# IER3IP1 Immediate early response 3-interacting protein 1, Homo sapiens (entries 1 to 173 of 346)

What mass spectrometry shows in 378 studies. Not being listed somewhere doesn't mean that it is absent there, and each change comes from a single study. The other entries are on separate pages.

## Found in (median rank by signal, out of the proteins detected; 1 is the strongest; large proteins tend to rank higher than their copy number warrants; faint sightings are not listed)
* jejunal enteroids  #360 of 6700 (1 study)
* IMR-90 cells  #580 of 7500 (1 study)
* jejunal enterocytes  #540 of 6200 (1 study)
* blood outgrowth endothelial cells  #720 of 8300 (1 study)
* jejunal mucosa  #720 of 6400 (1 study)
* MEG-01 cells  #780 of 7400 (1 study)
* UM-UC-3 cells  #700 of 5200 (1 study)
* aortic endothelial cells  #910 of 8600 (1 study)
* liver endothelial cells  #930 of 8400 (1 study)
* blastocyst  #800 of 5800 (1 study)
* cardiac endothelial cells  #990 of 8400 (1 study)
* blood  #640 of 3400 (1 study)
* 2-cell embryo  #880 of 6100 (1 study)
* lung endothelial cells  #1000 of 8500 (1 study)
* kidney endothelial cells  #1100 of 8500 (1 study)
* brain endothelial cells  #1100 of 8500 (1 study)
* THP-1 macrophages  #940 of 5500 (3 studies, 710 to 2200)
* teratoma  #740 of 3400 (1 study)
* iPSC-derived cardiomyocytes  #1000 of 6500 (3 studies, 770 to 2700)
* Calu-3 cells (Homo sapiens with Severe acute respiratory syndrome coronavirus 2)  #990 of 5800 (2 studies, 800 to 1200)
* germinal vesicle oocytes  #1000 of 6000 (1 study)
* skin organoid epidermis  #1100 of 7100 (1 study)
* glioblastoma primary cells  #770 of 3200 (1 study)
* bone marrow mesenchymal stromal cells  #960 of 4800 (2 studies, 520 to 1400)
* neural stem cells  #1300 of 8400 (2 studies, 920 to 1700)
* CD8+ T cells  #770 of 2900 (1 study)
* gingival fibroblasts (Homo sapiens with Human alphaherpesvirus 1)  #1000 of 5200 (1 study)
* skeletal muscle myotubes  #860 of 3600 (1 study)
* AMO-1 cells  #1100 of 5300 (1 study)
* pluripotent stem cells  #1200 of 5600 (1 study)
* glioma stem cells  #1200 of 5300 (2 studies, 970 to 1400)
* A2780 cells  #1400 of 7300 (3 studies, 1400 to 3000)
* OVSAHO cells  #1200 of 5000 (1 study)
* glioblastoma  #1600 of 8300 (2 studies, 1500 to 1600)
* Huh7 cells  #1500 of 7700 (6 studies, 1000 to 4700)
* endothelial colony forming cells  #1600 of 8300 (1 study)
* hepatic stellate cells  #1500 of 6400 (1 study)
* PSN1 cells  #1700 of 8900 (1 study)
* sperm  #1500 of 6800 (2 studies, 1300 to 1800)
* low-grade serous ovarian cancer cells  #1100 of 3400 (1 study)
* cholangiocytes  #1700 of 7500 (1 study)
* primary hepatocytes  #1400 of 4900 (3 studies, 820 to 3000)
* ovarian tumor  #1900 of 8900 (1 study)
* mesenchymal stem cells  #1100 of 3000 (2 studies, 660 to 1500)
* thoracic aorta  #1600 of 6800 (1 study)
* H441 cells  #1500 of 5400 (2 studies, 1400 to 1600)
* mature monocyte-derived dendritic cells (Homo sapiens with human herpesvirus 1)  #1300 of 3800 (1 study)
* HepG2 cells  #1800 of 7800 (11 studies, middle half 1300 to 2200)
* mature monocyte-derived dendritic cells (Homo sapiens with human herpesvirus 2)  #1300 of 3800 (1 study)
* PEO1 cells  #1700 of 6300 (1 study)
* CD8+ CAR-T cells  #1700 of 6400 (1 study)
* interventricular septum  #1600 of 5400 (1 study)
* mature monocyte-derived dendritic cells  #1300 of 3800 (1 study)
* monocyte-derived mature dendritic cells (Homo sapiens with Human alphaherpesvirus 2)  #1400 of 3900 (1 study)
* monocyte-derived mature dendritic cells  #1400 of 3900 (1 study)
* kidney organoids  #1300 of 3500 (1 study)
* MDA-MB-415 cells  #1400 of 4000 (1 study)
* CD4+ CAR-T cells  #1600 of 5100 (1 study)
* T47D cells  #1300 of 3400 (2 studies, 1200 to 1400)
* BT-20 cells  #1400 of 4000 (1 study)
* iPSC-derived retinal pigment epithelium  #1900 of 7600 (1 study)
* glioblastoma stem cells  #1100 of 2500 (1 study)
* iPSC-derived midbrain dopaminergic neurons  #1800 of 6800 (2 studies, 690 to 3000)
* prostate cancer organoids  #1900 of 7100 (1 study)
* synovial fibroblasts  #1700 of 6000 (1 study)
* amnion  #1000 of 2100 (1 study)
* CD4+ T cells  #2000 of 7700 (2 studies, 1500 to 2500)
* fibroblasts  #1800 of 6100 (2 studies, 1300 to 2300)
* MV4-11 cells  #2100 of 8100 (2 studies, 940 to 3200)
* EGI-1 cells  #1800 of 5800 (1 study)
* monocyte-derived mature dendritic cells (Homo sapiens with Human alphaherpesvirus 1)  #1500 of 3900 (1 study)
* lung tumor  #1700 of 5000 (2 studies, 1400 to 1900)
* liver sinusoidal endothelial cells  #2000 of 6800 (1 study)
* hepatocyte-like cells  #1400 of 3300 (1 study)
* NCI-H292 cells  #1900 of 6000 (1 study)
* organotypic epidermis  #2000 of 6700 (1 study)
* pheochromocytoma cells  #1500 of 3600 (1 study)
* H4 neuroglioma cells  #1400 of 3500 (1 study)
* T cells  #1500 of 3600 (2 studies, 650 to 2300)
* JHOC-5 cells  #1800 of 5100 (1 study)
* CaOV3 cells  #1800 of 5000 (1 study)
* pancreas  #1800 of 5500 (2 studies, 990 to 2700)
* PC-3 cells  #2000 of 6000 (4 studies, 1300 to 4200)
* OVCAR-3 cells  #2300 of 8700 (2 studies, 2200 to 2500)
* macrophages  #1500 of 3600 (2 studies, 1000 to 2100)
* induced pluripotent stem cells  #2300 of 7900 (5 studies, 1200 to 4600)
* ChiPS4 cells  #1600 of 3900 (1 study)
* urinary bladder  #1800 of 4600 (1 study)
* A431 cells  #2100 of 6200 (2 studies, 690 to 3500)
* OV231 cells  #2300 of 7200 (1 study)
* NCI-H2030 cells  #1900 of 5000 (1 study)
* hepatocyte spheroids  #1700 of 3700 (1 study)
* 3D bone model  #1600 of 3300 (1 study)
* pancreatic tumor  #2400 of 7600 (1 study)
* NIH:OVCAR-3 cells  #2000 of 4900 (1 study)
* AGS cells  #2000 of 5300 (3 studies, 1400 to 2600)
* dermal fibroblasts  #2200 of 5700 (4 studies, 1500 to 3200)
* GAMG cells  #2300 of 6600 (1 study)
* blood neutrophils  #1600 of 3100 (3 studies, 1200 to 1700)
* HCC1937 cells  #1800 of 4100 (1 study)
* cerebral organoids  #2300 of 6500 (2 studies, 2200 to 2400)
* HepaRG cells  #1400 of 2400 (1 study)
* LS180 cells  #3000 of 11000 (1 study)
* HUVEC  #2500 of 7500 (4 studies, 1100 to 4700)
* olfactory neuroepithelial cells  #1600 of 2900 (1 study)
* lentoid bodies  #2800 of 8700 (1 study)
* hepatic progenitor cells  #1700 of 3400 (1 study)
* placenta barrier model  #2500 of 7000 (1 study)
* HPAF-II cells  #2100 of 4900 (1 study)
* monocyte-derived macrophages  #2300 of 5800 (5 studies, 1500 to 3500)
* DAOY cells  #2300 of 5900 (2 studies, 1000 to 3600)
* A375 cells  #2400 of 6200 (5 studies, 1400 to 4700)
* ES-2 cells  #2100 of 4800 (1 study)
* skin fibroblasts  #2000 of 4500 (5 studies, 970 to 4200)
* HPNE cells  #2100 of 4900 (1 study)
* AsPC-1 cells  #2500 of 6700 (1 study)
* Capan-2 cells  #2100 of 4900 (1 study)
* iPSC-derived neurons  #2500 of 6800 (4 studies, 860 to 3200)
* cultured adipocytes  #2400 of 6000 (1 study)
* umbilical vein endothelial cells  #2400 of 5600 (2 studies, 1100 to 3600)
* SK-MEL-28 cells  #3300 of 11000 (1 study)
* hepatocytes  #2100 of 4300 (6 studies, 1000 to 3000)
* HEK293 cells  #2700 of 7500 (17 studies, middle half 2400 to 4200)
* SK-OV-3 cells  #2200 of 4900 (2 studies, 1900 to 2500)
* Jurkat cells  #2600 of 6700 (6 studies, 2000 to 3100)
* iPSC-derived cortical neurons  #2300 of 5500 (2 studies, 2100 to 2600)
* embryonic stem cells  #2900 of 8400 (2 studies, 870 to 5000)
* C1R cells  #1500 of 2200 (1 study)
* AML cells  #2400 of 5400 (2 studies, 1600 to 3100)
* iPSC-derived podocytes  #1900 of 3400 (1 study)
* melanoma cells  #2800 of 7400 (1 study)
* HT-29 cells  #3100 of 9100 (3 studies, 2800 to 3700)
* brain microvascular endothelial cells  #2300 of 4900 (5 studies, 2000 to 2400)
* HT-1080 cells  #3000 of 8200 (3 studies, 1200 to 5500)
* HepAD38 cells  #2200 of 4400 (1 study)
* lymphoma cell lines  #3200 of 9100 (1 study)
* HCT116 cells  #2600 of 6200 (12 studies, middle half 1900 to 3500)
* IGROV1 cells  #2400 of 5200 (1 study)
* pancreatic tumor epithelium  #1900 of 3200 (1 study)
* skeletal muscle  #2300 of 4700 (3 studies, 2200 to 2400)
* liver  #2300 of 4900 (11 studies, middle half 2100 to 2800)
* sputum  #1700 of 2600 (1 study)
* RH36 cells  #2200 of 4300 (1 study)
* left ventricle  #2400 of 5300 (4 studies, 1700 to 3600)
* MOLM-13 cells  #2900 of 7600 (2 studies, 1900 to 3900)
* Panc-1 cells  #2900 of 7200 (4 studies, 1300 to 4300)
* enteroids  #2700 of 6300 (1 study)
* SW1463 cells  #3200 of 8600 (1 study)
* HEK293 Flp-In cells  #3200 of 8400 (1 study)
* DLD-1 cells  #3300 of 9300 (2 studies, 2800 to 3800)
* MIA PaCa-2 cells  #2700 of 6100 (3 studies, 2500 to 4100)
* HEK293T cells  #3000 of 7200 (9 studies, middle half 2300 to 3300)
* cardiac organoids  #2500 of 5200 (2 studies, 2400 to 2700)
* bone marrow stromal stem cells  #2200 of 3700 (1 study)
* peripheral blood AML blasts  #2700 of 5500 (1 study)
* HSMM-C3 cells  #2400 of 4100 (1 study)
* OV81.2 cells  #3100 of 7200 (1 study)
* SaOS-2 cells  #3100 of 7000 (1 study)
* HEK293A cells  #2500 of 4400 (1 study)
* HBEC3-KT cells  #2600 of 4600 (1 study)
* SH-SY5Y cells  #3300 of 7500 (7 studies, 1700 to 6200)
* bronchial epithelial cells  #2600 of 4600 (2 studies, 1600 to 3600)
* Huh7 xenograft tumor (Homo sapiens with Mus musculus)  #2500 of 4400 (1 study)
* PNT1A cells  #2800 of 5300 (1 study)
* peripheral blood leukemia cells  #2900 of 5600 (2 studies, 2500 to 3300)
* cultured cancer cells  #3500 of 8300 (1 study)
* U2OS cells  #3200 of 6700 (5 studies, 1200 to 4400)
* K562 cells  #3300 of 7300 (8 studies, middle half 2000 to 3700)
* LNCaP cells  #3100 of 6400 (2 studies, 2800 to 3500)
* hESC-derived organoids  #3300 of 7200 (1 study)
* JeKo-1 cells  #2900 of 5500 (1 study)
* SW480 cells  #3400 of 7700 (4 studies, 2800 to 4200)
* THP-1 cells  #3100 of 6000 (3 studies, 1100 to 3500)